# WD repeat domain 6 (WDR6) in Sus scrofa

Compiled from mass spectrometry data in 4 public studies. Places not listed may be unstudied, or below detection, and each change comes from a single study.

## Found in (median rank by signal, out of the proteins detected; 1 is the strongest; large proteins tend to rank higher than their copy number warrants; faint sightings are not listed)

  pituitary gland: rank 2500 of 6400 (1 study)
  anterior pituitary cells: rank 2900 of 6400 (1 study)
  liver: rank 2800 of 5600 (1 study)
  pancreatic ductal organoids: rank 3500 of 8300 (1 study)

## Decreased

  born to hyperglycemic mothers vs born to normoglycemic mothers — liver of 3-day-old wild-type piglets — quantified only in normoglycemic mothers (n=9)